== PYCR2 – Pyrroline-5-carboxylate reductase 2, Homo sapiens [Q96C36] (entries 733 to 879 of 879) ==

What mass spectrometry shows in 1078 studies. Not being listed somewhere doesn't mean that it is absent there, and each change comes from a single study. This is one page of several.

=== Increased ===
* human SH-SY5Y neuroblastoma cells | retinoic acid then retinoic acid plus TPA in 10% FBS for 6 days vs undifferentiated | 1.6× (n=3)
* human SH-SY5Y neuroblastoma cells | retinoic acid then retinoic acid plus TPA in 3% FBS for 6 days vs undifferentiated | 1.6× (n=3)
* human SK-MEL-2 melanoma cells | CDS2 knockout vs control sgRNA | 1.6× (n=4)
* human SW620 colorectal adenocarcinoma cells vs human SW480 colorectal adenocarcinoma cells | SW620 vs SW480 cells | 1.3× (n=3)
* in vitro stimulated primary human T cells | chronic vs acute stimulation at day 6 | 2× (n=3)
* in vitro stimulated primary human T cells | chronic vs acute stimulation at day 8 | 3.4× (n=3)
* human T-5H-FC#1 myxoid liposarcoma model cells transduced with lentiviral shRNA, grown as adherent monolayer cultures | GPX1 shRNA knockdown vs non-targeting control shRNA | 1.7× (n=3)
* chromatin fraction of human U2OS cells | H2O2 (60 min) vs untreated | 1.6× (n=4)

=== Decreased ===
* BRAF-inhibitor-resistant human A375R melanoma cells selected with PLX4032 | CR-1-31-B (10 nM, 36 h) vs DMSO | 1.7× (n=4)
* human A549 cells | influenza A virus infection (18 h) vs mock | 1.8× (n=3)
* human A549 lung carcinoma cells | PRDX6 knockdown vs control siRNA, both with 4 Gy ionizing radiation | 1.8× (n=3)
* human ASC/TERT1 adipose-derived mesenchymal stem cells carrying an empty vector | osteogenic induction for 14 days vs growth medium (day 0), mock control cells | 1.5× (n=3)
* human BT-549 breast cancer cells vs human MCF-10A breast epithelial cells | BT-549 triple-negative breast cancer cells vs non-tumorigenic MCF-10A cells | 2.3× (n=9)
* engineered cardiac microtissues from human embryonic stem cell-derived cardiomyocytes and fibroblasts | hESC-macrophage engraftment vs no macrophages, day 3 | 2.3× (n=7)
* human cerebral organoids derived from stem cells | day 70 vs day 0 of differentiation | 1.5× (n=4)
* human cerebral organoids derived from stem cells | day 120 vs day 0 of differentiation | 1.4× (n=4)
* 10-week cortical organoids differentiated from human induced pluripotent stem cells vs human induced pluripotent stem cells (UCLiOO017-A-1 line) | cortical organoids (IDMA medium) vs undifferentiated iPSCs | 1.6× (n=3)
* 10-week cortical organoids differentiated from human induced pluripotent stem cells vs human induced pluripotent stem cells (UCLiOO017-A-1 line) | cortical organoids (BrainPhys medium) vs undifferentiated iPSCs | 2× (n=3)
* cultured human cells | FBL knockdown vs scrambled control, 96 h | 1.5× (n=3)
* normal human dermal fibroblasts cultured in vitro | conversion into adipocyte-like cells vs non-converted fibroblasts | 4.7× (n=6)
* human neocortex-derived neuroepithelial stem cell cultures | 30 days of differentiation vs undifferentiated stem cells | 2.5× (n=3)
* human neocortex-derived neuroepithelial stem cell cultures | 60 days of differentiation vs undifferentiated stem cells | 1.7× (n=3)
* human neocortex-derived neuroepithelial stem cell cultures | 90 days of differentiation vs undifferentiated stem cells | 2.1× (n=3)
* human neocortex-derived neuroepithelial stem cell cultures | 120 days of differentiation vs undifferentiated stem cells | 3.6× (n=2)
* embryoid bodies differentiated from human hi12 iPSCs vs human hi12 induced pluripotent stem cells | embryoid bodies vs iPSCs | 1.6× (n=3)
* embryoid bodies differentiated from human H9 embryonic stem cells vs human H9 embryonic stem cells | embryoid body differentiation vs undifferentiated stem cells | 1.3× (n=3)
* embryoid bodies differentiated from human HS980 embryonic stem cells vs human HS980 embryonic stem cells | embryoid body differentiation vs undifferentiated stem cells | 1.7× (n=3)
* normal human epidermal keratinocytes cultured from neonatal foreskin | Q-VD-OPh vs DMSO vehicle | 1.6× (n=3)
* human EW-3 Ewing sarcoma cells with doxycycline-inducible EWSR1-ERG shRNA | doxycycline-induced EWSR1-ERG knockdown vs untreated | 1.5× (n=3)
* microdissected parenchymal regions of pancreas from pancreatic ductal adenocarcinoma patients | neoplastic parenchyma vs histologically healthy acinar parenchyma | 1.6× (n=9)
* patient-derived human glioblastoma stem cells | LAMP2A knockdown vs control | 1.6× (n=4)
* human HEK293 cells | cycloheximide (100 µg/ml, 24 h) vs DMSO | 1.3× (n=3)
* human HEK cells with inducible His-tagged SPG7 | doxycycline-induced SPG7 E409Q vs uninduced (DMSO) | 1.6× (n=5)
* human HEK293T cells | MG132 vs DMSO in complete medium | 1.5× (n=4)
* human HEK293T cells | MLN4924 vs DMSO in complete medium | 1.7× (n=4)
* differentiated human HepaRG hepatocyte-like cells | middle-dose deoxynivalenol vs DMSO vehicle | 1.5× (n=4)
* human induced pluripotent stem cells undergoing hepatogenic differentiation | day 12 of hepatogenic differentiation vs day 0 undifferentiated | 2.7× (n=4)
* human induced pluripotent stem cells undergoing hepatogenic differentiation | day 12 of HC3X differentiation vs day 0 undifferentiated | 1.9× (n=4)
* human induced pluripotent stem cells undergoing hepatogenic differentiation | day 20 of HC3X differentiation vs day 0 undifferentiated | 4× (n=4)
* immature hepatocytes (day 16 of differentiation) derived from human embryonic stem cells | HNF4A DNA-binding domain deletion vs wild type, at day 16 | 3× (n=4)
* human HT-1080 fibrosarcoma cells | miR-940 overexpression vs control pre-miR transfection | quantified only in control miR (n=4)
* human HT-1080 fibrosarcoma cells | elesclomol with CuCl2 vs vehicle (DMSO) | 1.4× (n=3)
* human imBMEP-A immortalized bone marrow erythroid progenitor cells | day 7 vs day 0 of differentiation | 2× (n=8)
* human hiPSC-derived Ngn2-induced neurons vs human hiPSCs | Ngn2-induced neurons (18 days) vs hiPSCs | 3× (n=2)
* H9 human embryonic stem cells differentiating into induced neurons by NGN2 induction | day 2 vs day 0 of neuronal differentiation | 1.3× (n=2)
* H9 human embryonic stem cells differentiating into induced neurons by NGN2 induction | day 4 vs day 0 of neuronal differentiation | 1.6× (n=2)
* H9 human embryonic stem cells differentiating into induced neurons by NGN2 induction | day 6 vs day 0 of neuronal differentiation | 2.1× (n=2)
* H9 human embryonic stem cells differentiating into induced neurons by NGN2 induction | day 8 vs day 0 of neuronal differentiation | 2× (n=2); this study has 2 more such comparisons
* human iPSC-derived NGN2-induced glial-free excitatory neurons (igNeurons) differentiated from iPSCs | day 15 vs day 9 of differentiation | 1.8× (n=3)
* human iPSC-derived cells carrying doxycycline-inducible NGN2, cultured feeder-free | day 7 of neuronal induction vs undifferentiated iPSCs | 1.7× (n=3)
* human iPSC-derived cells carrying doxycycline-inducible NGN2, cultured feeder-free | day 14 of neuronal induction vs undifferentiated iPSCs | 1.6× (n=3)
* human induced pluripotent stem cells differentiated into keratinocytes in culture | day 17 of differentiation vs day 0 | 1.8× (n=5)
* human KOLF2.1J iPSCs differentiated into neurons in culture | day 10 of neuronal differentiation vs undifferentiated iPSCs | 1.6× (n=5)
* human KOLF2.1J iPSCs differentiated into neurons in culture | day 14 of neuronal differentiation vs undifferentiated iPSCs | 1.9× (n=5)
* human KOLF2.1J iPSCs differentiated into neurons in culture | day 21 of neuronal differentiation vs undifferentiated iPSCs | 1.8× (n=5)
* human KOLF2.1J iPSCs differentiated into neurons in culture | day 28 of neuronal differentiation vs undifferentiated iPSCs | 2.2× (n=5)
* human NGN3-inducible iPSC-derived neurons (NGN3m line) differentiated in culture | day 3 vs day 0 of doxycycline-induced NGN3 differentiation | 1.6× (n=3)
* human jejunal enteroids derived from adult stem cells | apical-out suspension culture vs Matrigel culture, both in differentiation medium for 6 days | 5.2× (n=4)
* human JMSU1 bladder cancer cells | erdafitinib-resistant vs parental | 1.5× (n=3)
* lysosomes isolated by Lyso-IP from human K562 CRISPRi cells (total lysosomal extract) | MYLIP knockdown vs non-targeting control | 1.5× (n=3)
* fresh-frozen tumour tissue from patients with liver or bile duct cancers | hepatocellular carcinoma vs intrahepatic cholangiocarcinoma on normal liver | 3.2× (n=6)
* human LUHMES cells differentiated towards neurons in culture | day 15 of differentiation vs day 0, wild type | 2.3× (n=3)
* membrane proteins from human lung adenocarcinoma cell lines | CL1-5 cell line vs CL1-0 cell line | 1.6× (n=3)
* human MCF7 breast cancer cells | STARD7 shRNA knockdown vs control shRNA | 1.9× (n=3)
* human MDA-MB-231 triple-negative breast cancer cells | TR-57 (150 nM, 48 h) vs DMSO vehicle | 3.7× (n=11)
* human MDA-MB-231 breast cancer cells vs human MCF-10A breast epithelial cells | MDA-MB-231 triple-negative breast cancer cells vs non-tumorigenic MCF-10A cells | 1.8× (n=9)
* human MDA-MB-435 cells | CPYPP (10 µM, 24 h) vs untreated | 12× (n=2)
* human MO3.13 oligodendroglial cell line | PMA (96 h) vs untreated | 1.6× (n=3)
* human NCI-H1944 lung adenocarcinoma cells | IFN-γ (48 h) vs no IFN-γ, both with negative control siRNA | 1.4× (n=3)
* human NCI-H1944 lung adenocarcinoma cells | IFN-γ (48 h) vs no IFN-γ, both with PTP4A1 siRNA | 1.4× (n=3)
* 3D neural stem cell spheroids derived from human SBAD2 iPSCs by neural induction vs human SBAD2 induced pluripotent stem cells | day 21 neural stem cells vs day 0 iPSCs | 2× (n=5)
* formalin-fixed paraffin-embedded pancreas tissue from people | pancreatoblastoma vs normal | 1.7× (n=9)
* formalin-fixed paraffin-embedded pancreas tissue from people | pancreatoblastoma vs acinar cell carcinoma | 2.4× (n=10)
* human PaTu-8902 pancreatic cancer cells | 5 uM brequinar (7 days) vs DMSO | 1.3× (n=3)
* human RD embryonal rhabdomyosarcoma cells | STAU1 knockdown vs control | 1.6× (n=3)
* human RD-ES Ewing sarcoma cells with doxycycline-inducible EWSR1-FLI1 shRNA | doxycycline-induced EWSR1-FLI1 knockdown vs untreated | 1.6× (n=3)
* human ReNcell neural stem cells differentiated into neurons | day 3 vs day 0 of neuronal induction, 3D culture | 1.6× (n=2)
* human ReNcell neural stem cells differentiated into neurons | day 8 vs day 0 of neuronal induction, 3D culture | 1.6× (n=2)
* human ReNcell neural stem cells differentiated into neurons | day 18 vs day 0 of neuronal induction, 3D culture | 1.5× (n=2)
* human SUM159 breast cancer cells | MZ1-resistant vs parental | 1.7× (n=4)
* PMA-differentiated human THP-1 macrophages | LPS + IFNγ (48 h) vs PBS control | 2.2× (n=4)
* PMA-differentiated human THP-1 macrophages vs human THP-1 cells | PMA-differentiated M0 macrophages vs undifferentiated THP-1 monocytes | 2× (n=3)
* human naive pluripotent stem cells differentiated in 2D culture toward trophectoderm | 2% DMSO vs N2B27 medium without DMSO | 1.5×
* human U1 promonocytic cells latently infected with HIV-1 | DON vs untreated | 1.7× (n=3)
* human U1 promonocytic cells latently infected with HIV-1 | DON plus prostratin vs untreated | 1.8× (n=3)
* human U937 promonocytic cells | DON vs untreated | 1.5× (n=3)
* human U937 promonocytic cells | DON plus prostratin vs untreated | 1.4× (n=3)

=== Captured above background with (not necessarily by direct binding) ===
* glutathione-Sepharose pull-downs from human 293T cell lysate | GST-Spike tail (1237-1273) pull-down vs GST alone | quantified only in Full tail (n=3)
* affinity purifications from human cells expressing SARS-CoV-2 Nsp1 | Nsp1 pull-down vs control pull-down | 40× (n=3)
* GFP-nanobody pull-downs from human endothelial cells expressing mEGFP-tagged proteins | mEGFP-STXBP5 VAMP-like domain pull-down vs mEGFP alone | 9.6× (n=3)
* streptavidin pull-downs of BioID-labelled proteins from human Flp-In T-REx 293 cells | RPAP3 BioID vs EGFP BioID, with FBS | 3.3× (n=3)
* streptavidin pull-downs of BioID-labelled proteins from human Flp-In T-REx 293 cells | RPAP3 BioID vs EGFP BioID, starvation | 6.6× (n=3)
* streptavidin pull-downs of BioID-labelled proteins from human Flp-In T-REx 293 cells | UXT BioID vs EGFP BioID, with FBS | 3.4× (n=3)
* streptavidin pull-downs of BioID-labelled proteins from human Flp-In T-REx 293 cells | UXT BioID vs EGFP BioID, starvation | 8.2× (n=3)
* anti-FLAG pull-downs from human FT293 cells expressing FLAG-CLPX vs anti-FLAG pull-downs from human FT293 cells expressing mitochondria-targeted FLAG-luciferase | FLAG-CLPX pull-down vs mitochondria-targeted FLAG-luciferase pull-down | quantified only in CLPX bait (n=3)
* lysosome immunoprecipitates (LysoIP, HA-tagged) from patient-derived glioblastoma stem-like cells vs FLAG-tag control immunoprecipitates from patient-derived glioblastoma stem-like cells | HA lysosome IP vs FLAG control IP, both DMSO-treated | 2.1× (n=4)
* anti-ARID1A co-immunoprecipitations from human HBLAK urothelial cells | ARID1A antibody pull-down vs IgG control | 1600× (n=3)
* streptavidin pull-downs of biotinylated proteins from human HCT116 cells expressing endogenous miniTurbo fusions | TOM20-miniTurbo BioID vs CPT1A-miniTurbo BioID control | 3.8× (n=2)
* anti-HA pull-downs from human HEK293 cells | P44L HA-N-MYC pull-down vs control pull-down | quantified only in P44L N-MYC (n=2)
* anti-Strep pull-downs from human HEK293 Flp-In T-REx cells inducibly expressing SH-tagged bait | SH-SZT2 pull-down (starved) vs SH-GFP pull-down | quantified only in SZT2 starved (n=6)
* anti-GFP pull-downs from human HEK293 cells infected with ASFV | GFP-MGF360-21R pull-down vs GFP alone | 65× (n=3)
* streptavidin pull-downs of biotin-labelled proteins from human HEK293 cells expressing mitochondrial matrix-targeted APEX2 | MTS-APEX2 labelling pull-down vs negative control | 10× (n=3)
* anti-GFP pull-downs from human HEK293 cells transfected with GFP or GFP-Scribble | GFP-Scribble pull-down vs GFP alone | quantified only in GFP-Scribble (n=3)
* streptavidin pull-downs from human HEK293 Flp-In cells expressing doxycycline-induced TurboID-NUDT5, grown with adenosine and biotin vs streptavidin pull-downs from human HEK293 Flp-In cells expressing doxycycline-induced TurboID-GFP, grown with adenosine and biotin | TurboID-NUDT5 vs TurboID-GFP | 6.6× (n=3)
* Halo-tag affinity purifications from transiently transfected human 293T cells | Halo-SAP25 del110-119 pull-down vs Halo alone | 540× (n=3)
* Halo-tag affinity purifications from transiently transfected human 293T cells | Halo-SAP25 del21-40 pull-down vs Halo alone | 420× (n=3)
* Halo-tag affinity purifications from transiently transfected human 293T cells | Halo-SAP25 LL149-150AA pull-down vs Halo alone | 180× (n=3)
* Strep affinity pull-downs from human HEK293T cells | TwinStrep-AMPK alpha1 pull-down vs vector control pull-down | 7.4× (n=3)
* StrepII pull-downs from human HEK293T cells | StrepII-GIGYF2 pull-down vs mock transfection beads | 9.1× (n=3)
* StrepII pull-downs from human HEK293T cells | StrepII-GIGYF2 pull-down with RNase A vs mock transfection beads | 12× (n=3)
* StrepII pull-downs from human HEK293T cells | StrepII-GIGYF2 pull-down from spliceostatin A-treated cells vs mock transfection beads | 14× (n=3)
* anti-GFP pull-downs from human HEK293T cells transiently expressing GFP-fusion proteins | GFP-TRIB2 pull-down vs GFP alone | 2.9× (n=3)
* human 293T cells expressing APEX2 alone or APEX2-tagged ER exit site components | APEX2-SEC23B vs APEX2 alone, in TECPR2 mutant cells | 2.5× (n=4)
* anti-GFP pull-downs from human HEK293T cells transiently expressing split-Venus fragments | FAM134C homodimer pull-down vs Venus fragments alone | quantified only in FAM134C homodimer (n=3)
* anti-FLAG pull-downs from human HEK293T cells expressing dCas9 and a CXCR4-targeting gRNA | MCP-BEL1-VP16x2 pull-down vs unfused MCP pull-down | 190× (n=4)
* anti-FLAG pull-downs from human HEK293T cells expressing dCas9 and a CXCR4-targeting gRNA | MCP-VP16x2-BEL1 pull-down vs unfused MCP pull-down | 220× (n=4)
* anti-FLAG pull-downs from human HEK293T cells expressing dCas9 and a CXCR4-targeting gRNA | MCP-E1A-HSF1-MLLx3 pull-down vs unfused MCP pull-down | 2.7× (n=4)
* anti-FLAG pull-downs from human HEK293T cells | NUDT5-3xFlag pull-down vs untagged control pull-down | 280× (n=3, technical repeats)
* anti-FLAG pull-downs from human HEK293T cells | NUDT5 Y74F-3xFlag pull-down vs untagged control pull-down | 240× (n=3, technical repeats)
* anti-HSP27 immunoprecipitations from human LNCaP prostate cancer cells | HSP27 immunoprecipitation vs beads-only control | 2.8× (n=3)
* streptavidin pull-downs of BioID fusions from human LNCaP cells | FOXA1-BioID vs GFP-BioID | 2.8× (n=3)
* streptavidin pull-downs of biotinylated proteins from human MCF-10A breast epithelial cells stably expressing BioID fusions | NEK5-BioID pull-down vs empty-vector BioID | quantified only in NEK5-BioID (n=3)
* anti-IgG, anti-CXXC1 and anti-SETD1 immunoprecipitations from human multiple myeloma cells | CXXC1 pull-down vs IgG control | 5.7× (n=4)
* nucleic acid affinity pull-downs from lysates of human THP-1 cells | poly(I:C) vs poly(C) | 2.5× (n=4)
* anti-ARID1A co-immunoprecipitations from human UROtsa urothelial cells | ARID1A antibody pull-down vs IgG control | 230× (n=3)

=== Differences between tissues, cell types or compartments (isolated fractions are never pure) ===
* Homo sapiens | blood outgrowth endothelial cells vs umbilical vein endothelial cells, both untreated | 1.6× higher (n=3)
* archival FFPE triple-negative breast cancer tissue, laser-microdissected cellular neighborhoods | immune-enriched vs tumor-enriched cellular neighborhood | 2.1× lower (n=4)
* Homo sapiens CD4+ T cells | nucleus vs cytosol, resting cells | 2.9× higher (n=3)
* Homo sapiens cultured cells | nucleus vs cytoplasm in mock-infected cells | 2.5× higher (n=4)
* Homo sapiens | fibroblasts vs iPSCs | 1.7× lower (n=3)
* Homo sapiens plasma membrane | HBMEC/ciB vs hCMEC/D3 plasma membrane | 1.5× lower (n=3)
* Homo sapiens | HCT116 vs HCT15 cells, both with BSA vehicle | 1.8× higher (n=6)
* Homo sapiens HEK293F cells | nuclear fraction vs cytoplasmic fraction | 1.6× higher (n=4)
* human HEK293T cells expressing cleavable epitope-tagged REEP5 | microsomes vs cell lysate | 2× lower (n=3)
* human HEK293T cells expressing cleavable epitope-tagged SEC61b | microsomes vs cell lysate | 3.6× lower (n=3)
* Homo sapiens | hepatic stellate cells vs hepatocytes | 11× higher (n=3)
* Homo sapiens | HLE cells vs PH5CH hepatocytes | 2.1× lower (n=3)
* extracellular vesicles from conditioned medium of human Jurkat cells | 30,000 g pellet vs 10,000 g pellet | 6.8× lower (n=3)
* extracellular vesicles from conditioned medium of human Jurkat cells | 100,000 g pellet vs 10,000 g pellet | 46× lower (n=3)
* Homo sapiens | KURAMOCHI vs NIHOVCAR3 cells | 1.8× higher (n=6)
* Homo sapiens | liver sinusoidal endothelial cells vs hepatocytes | 7.6× higher (n=3)
* extracellular vesicles from human MDA-MB-231 breast cancer cells | MoVes vs small EVs | 48× higher (n=3)
* Homo sapiens | RKO cells vs iPSCs | 1.5× lower (n=3)
* human SW480 colorectal cancer cells | small extracellular vesicles vs cell lysate | quantified only in SW480 lysate (n=3)
* human SW480 colorectal cancer cells | small membrane-bound remnants vs cell lysate | quantified only in SW480 lysate (n=3)
* Homo sapiens | fibroblast-like synoviocytes vs mesenchymal stromal cells | 1.9× lower (n=5)

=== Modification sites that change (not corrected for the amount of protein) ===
* S303 phosphorylation (Q96C36): human pluripotent stem cells differentiating into cerebral organoids | 8 days vs 0 min of differentiation | 1.6× lower (n=4)